607076 (Monocyte differentiation antigen CD14) in Canis lupus

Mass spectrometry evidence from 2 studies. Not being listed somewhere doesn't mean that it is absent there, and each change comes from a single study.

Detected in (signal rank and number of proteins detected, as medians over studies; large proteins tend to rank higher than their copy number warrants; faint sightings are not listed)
- cerebrospinal fluid  rank 110 of 1000 (1 study)

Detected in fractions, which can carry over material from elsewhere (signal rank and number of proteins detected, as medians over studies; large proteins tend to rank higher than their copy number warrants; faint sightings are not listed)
- cerebrospinal fluid, SEC fraction 5  rank 79 of 1200 (1 study)
- cerebrospinal fluid, extracellular vesicles  rank 120 of 1300 (1 study)
- cerebrospinal fluid, depleted of abundant proteins  rank 120 of 1100 (1 study)
- cerebrospinal fluid, SEC fraction 4  rank 120 of 1100 (1 study)

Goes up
- complicated babesiosis vs healthy [serum of domestic dogs]: 1.6x (n=14)